Title: Thumpd1 THUMP domain-containing protein 1 in Mus musculus (entries 1 to 171 of 342)

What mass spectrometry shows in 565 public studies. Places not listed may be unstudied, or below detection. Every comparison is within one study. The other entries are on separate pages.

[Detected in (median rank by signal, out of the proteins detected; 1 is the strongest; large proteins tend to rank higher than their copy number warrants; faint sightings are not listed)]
  B16-F10 cells | rank 450 of 7400 (1 study)
  lymph node T cells | rank 660 of 7000 (1 study)
  B cells | rank 630 of 6000 (3 studies, 480 to 1400)
  naive CD8+ T cells | rank 560 of 4700 (2 studies, 440 to 680)
  NSC-34 cells | rank 660 of 6300 (1 study)
  T cells | rank 600 of 5100 (4 studies, 550 to 1200)
  forebrain excitatory neurons | rank 610 of 4700 (1 study)
  spermatocytes | rank 760 of 7000 (1 study)
  neural retina | rank 740 of 6200 (2 studies, 720 to 770)
  marginal zone B cells | rank 660 of 4900 (1 study)
  spleen B cells | rank 720 of 5900 (2 studies, 550 to 890)
  splenic marginal zone B cells | rank 660 of 4900 (1 study)
  preMegE bone marrow progenitors | rank 620 of 4200 (1 study)
  T-cell blasts | rank 660 of 4100 (1 study)
  neuroblastoma tumor | rank 930 of 8200 (2 studies, 860 to 990)
  preCFU-E bone marrow progenitors | rank 680 of 4400 (1 study)
  peritoneal exudate cells | rank 710 of 4700 (1 study)
  activated B cells | rank 920 of 7800 (2 studies, 840 to 990)
  inhibitory forebrain neurons | rank 660 of 3800 (1 study)
  CD4+ T cells | rank 840 of 6100 (9 studies, middle half 710 to 1000)
  pluripotent stem cells | rank 920 of 7000 (1 study)
  LLC cells | rank 850 of 5500 (1 study)
  naive CD4+ T cells | rank 700 of 3500 (4 studies, 560 to 1400)
  induced regulatory T cells | rank 730 of 3800 (1 study)
  dentate gyrus granule cell layer | rank 740 of 3700 (1 study)
  peritoneal mast cells | rank 840 of 4700 (1 study)
  forebrain | rank 1100 of 7600 (1 study)
  blood progenitor cells | rank 1100 of 8300 (1 study)
  thymus | rank 1100 of 7800 (3 studies, 750 to 1600)
  activated splenocytes | rank 920 of 5000 (1 study)
  paw skin | rank 1100 of 6900 (2 studies, 1000 to 1200)
  B16 cells | rank 980 of 5600 (1 study)
  N9 microglia | rank 1000 of 6300 (1 study)
  embryo head | rank 1100 of 7400 (1 study)
  spinal cord stem cell cultures | rank 940 of 4900 (1 study)
  natural killer cells | rank 920 of 4600 (2 studies, 610 to 1200)
  spermatogonia | rank 1100 of 5900 (2 studies, 1000 to 1200)
  neural progenitor cells | rank 960 of 4600 (2 studies, 930 to 1000)
  BMA3.1A7 cells | rank 1100 of 5500 (1 study)
  spinal cord neural stem cells | rank 1100 of 5400 (1 study)
  gastruloids | rank 1000 of 5000 (1 study)
  CD8+ T cells | rank 1200 of 6500 (15 studies, middle half 830 to 1300)
  Hepa 1-6 cells | rank 1200 of 6100 (2 studies, 850 to 1500)
  pancreatic cancer cells | rank 1300 of 7100 (1 study)
  spleen | rank 1200 of 6600 (11 studies, middle half 880 to 1600)
  head | rank 1200 of 5800 (1 study)
  primary neurons | rank 1500 of 9200 (1 study)
  splenic CD4+ T cells | rank 640 of 1700 (1 study)
  bone marrow pro/pre-B cells | rank 1000 of 4200 (1 study)
  embryonic stem cells | rank 1100 of 5000 (25 studies, middle half 920 to 1400)
  somites | rank 1400 of 7500 (1 study)
  immortalized macrophages | rank 940 of 3400 (2 studies, 630 to 1200)
  retinal progenitor cells | rank 1100 of 4700 (1 study)
  cytotoxic T cells | rank 1300 of 6600 (5 studies, 1200 to 1500)
  round spermatids | rank 1300 of 6100 (2 studies, 750 to 1800)
  cancer-associated fibroblasts | rank 1200 of 5500 (1 study)
  Th2 cells | rank 1400 of 7200 (2 studies, 1300 to 1600)
  Ba/F3 cells | rank 1200 of 4900 (3 studies, 1100 to 1500)
  small cell lung cancer cells | rank 1300 of 5700 (1 study)
  MH22a cells | rank 1400 of 6300 (1 study)
  testis | rank 1400 of 6600 (6 studies, 750 to 1700)
  Th17 cells | rank 1200 of 4600 (2 studies, 830 to 1500)
  mammary tumor cells | rank 920 of 2800 (2 studies, 770 to 1100)
  muscle stem cells | rank 1400 of 5900 (2 studies, 1300 to 1400)
  cortical projection neurons | rank 670 of 1400 (1 study)
  hematopoietic stem cells | rank 690 of 1500 (3 studies, 660 to 1800)
  Hoxb8 progenitor cells | rank 1200 of 4800 (1 study)
  lineage-negative bone marrow cells | rank 1100 of 4000 (1 study)
  BV-2 cells | rank 1400 of 6000 (5 studies, 1100 to 2300)
  tenocytes | rank 1400 of 6200 (1 study)
  peritoneal macrophages | rank 1500 of 6800 (1 study)
  retina | rank 1000 of 3100 (15 studies, middle half 890 to 1100)
  spleen T cells | rank 1100 of 3300 (1 study)
  macrophages | rank 1400 of 5500 (2 studies, 1200 to 1500)
  anterior presomitic mesoderm | rank 1600 of 7500 (1 study)
  lung fibroblasts | rank 1600 of 7100 (1 study)
  liver sinusoidal endothelial cells | rank 1500 of 6500 (1 study)
  blastocyst | rank 1200 of 4300 (4 studies, 1100 to 1500)
  pancreatic islets | rank 1400 of 5900 (5 studies, 1400 to 3000)
  IMG microglial cells | rank 1700 of 7700 (2 studies, 1500 to 1900)
  cortical neurons (Mus musculus with West Nile virus) | rank 1300 of 4800 (1 study)
  posterior presomitic mesoderm | rank 1700 of 7400 (1 study)
  bone marrow | rank 1600 of 6200 (3 studies, 1400 to 2000)
  cardiac outflow tract | rank 1600 of 6200 (1 study)
  lens | rank 1100 of 3100 (2 studies)
  embryo | rank 1500 of 5400 (2 studies, 1400 to 1600)
  CGR8 cells | rank 1600 of 6000 (1 study)
  lung tumor | rank 1500 of 5000 (2 studies, 1400 to 1500)
  hepatoma cells | rank 1900 of 8600 (1 study)
  spinal cord macrophages | rank 1900 of 8400 (1 study)
  kidney glomerulus | rank 2000 of 8800 (1 study)
  rod photoreceptors | rank 680 of 1100 (1 study)
  cortical cultures | rank 1400 of 4200 (1 study)
  immortalized bone marrow-derived macrophages | rank 1400 of 4400 (5 studies, 850 to 2000)
  neocortex | rank 1500 of 5100 (1 study)
  pre-B cells | rank 1200 of 3000 (2 studies, 1100 to 1200)
  cortical neurons | rank 1600 of 5500 (7 studies, 830 to 3100)
  thoracic aorta | rank 1900 of 7900 (1 study)
  mast cells | rank 1700 of 6600 (1 study)
  muscle satellite cells | rank 1100 of 2700 (1 study)
  hematopoietic progenitor cells | rank 1800 of 6600 (1 study)
  nucleus accumbens | rank 1600 of 5400 (1 study)
  LM3 cells | rank 1700 of 5800 (1 study)
  microglia | rank 1700 of 6100 (8 studies, middle half 1600 to 1800)
  C2C12 cells | rank 1700 of 6100 (2 studies, 1500 to 2000)
  activated T cells | rank 1100 of 2300 (1 study)
  ML-1 cells | rank 1900 of 7000 (1 study)
  cone photoreceptors | rank 750 of 1100 (1 study)
  splenic red pulp macrophages | rank 1800 of 6400 (1 study)
  late 1-cell embryo | rank 1700 of 5200 (2 studies, 1600 to 1700)
  embryonic cerebral cortex | rank 1800 of 6200 (2 studies, 1700 to 2000)
  AML12 cells | rank 1500 of 4100 (3 studies, 1500 to 2300)
  colon (Mus musculus with Citrobacter rodentium) | rank 1600 of 4700 (1 study)
  cortical cultures (Mus musculus with Human alphaherpesvirus 1) | rank 1500 of 4100 (1 study)
  NIH-3T3 cells | rank 1700 of 4900 (7 studies, 940 to 2400)
  bone marrow-derived macrophages | rank 1900 of 6200 (7 studies, 1200 to 2200)
  colon epithelial cells | rank 2000 of 6800 (3 studies, 1600 to 2200)
  late 2-cell embryo | rank 1700 of 5200 (2 studies, 1700 to 1800)
  gastric epithelial cells | rank 1600 of 4400 (1 study)
  γδT17 cells | rank 1900 of 6100 (1 study)
  RAW264.7 cells (Mus musculus with Streptococcus suis) | rank 1300 of 2800 (1 study)
  intestine | rank 2100 of 7600 (3 studies, 1600 to 2500)
  blood basophils | rank 1500 of 3700 (1 study)
  RAW264.7 cells | rank 1800 of 5100 (4 studies, 1400 to 2000)
  MII oocytes | rank 1800 of 5200 (2 studies, 1700 to 1900)
  glomerulus | rank 2000 of 6100 (3 studies, 1800 to 3300)
  4-cell embryo | rank 1500 of 3600 (2 studies, 1400 to 1700)
  cerebellum | rank 1900 of 5700 (8 studies, middle half 1700 to 2400)
  colon | rank 2000 of 6100 (6 studies, 1300 to 2900)
  reprogrammed hepatocytes | rank 1600 of 3800 (1 study)
  kidney medullary cells | rank 1600 of 4200 (1 study)
  podocytes | rank 1900 of 5500 (2 studies, 1700 to 2100)
  prefrontal cortex | rank 1900 of 5600 (4 studies, 1600 to 2400)
  ovary | rank 2100 of 6900 (2 studies, 2000 to 2300)
  morula | rank 1700 of 4300 (2 studies, 1400 to 1900)
  dentate gyrus | rank 1800 of 4700 (1 study)
  cortical astrocytes | rank 2100 of 6500 (1 study)
  Neuro-2a cells | rank 1900 of 5200 (4 studies, 1100 to 2200)
  cortex | rank 1900 of 5400 (2 studies, 1100 to 2700)
  dorsal root ganglion | rank 2300 of 7900 (3 studies, 2300 to 2700)
  AML cells | rank 2000 of 5600 (1 study)
  fetal liver HSPCs | rank 1600 of 3800 (1 study)
  forearm bone | rank 2100 of 6400 (1 study)
  CLU177 cells | rank 1700 of 4100 (1 study)
  J774A.1 cells | rank 2000 of 5900 (1 study)
  mini-oocytes | rank 2100 of 6000 (1 study)
  embryonic fibroblasts | rank 2100 of 6400 (21 studies, middle half 1600 to 2400)
  large intestine | rank 2300 of 7300 (1 study)
  bEnd.3 cells | rank 2000 of 5300 (2 studies, 1800 to 2100)
  E0771 cells | rank 2100 of 6000 (1 study)
  intestinal organoids | rank 2000 of 5300 (2 studies)
  pancreas | rank 2400 of 7400 (2 studies, 2000 to 2700)
  neural stem cells | rank 1700 of 4000 (3 studies, 980 to 2300)
  activated CD4+ T cells | rank 1900 of 4600 (2 studies, 1600 to 2200)
  hippocampal CA pyramidal cell layer | rank 1700 of 3800 (1 study)
  primary myoblasts | rank 2200 of 6000 (1 study)
  thalamus | rank 2600 of 8800 (1 study)
  preosteoclasts | rank 2100 of 5600 (1 study)
  peripheral nerve | rank 1500 of 2900 (1 study)
  cerebral cortex | rank 2300 of 6300 (11 studies, middle half 1800 to 2400)
  MutuDC cells | rank 2300 of 6400 (1 study)
  skin fibroblasts | rank 2100 of 5400 (1 study)
  CT26 cells | rank 1300 of 2100 (1 study)
  gonadal white adipocytes | rank 2500 of 7600 (1 study)
  oocytes and preimplantation embryos | rank 1500 of 2600 (1 study)
  mIMCD-3 cells | rank 2100 of 5100 (2 studies, 1800 to 2400)
  kidney | rank 2200 of 5900 (17 studies, middle half 1900 to 3000)
  brain | rank 2200 of 5700 (32 studies, middle half 1800 to 2500)
  femur | rank 2300 of 6200 (1 study)
  brain endothelial cells | rank 2200 of 5500 (3 studies, 1700 to 3800)
  glomerular endothelial cells | rank 1900 of 4000 (1 study)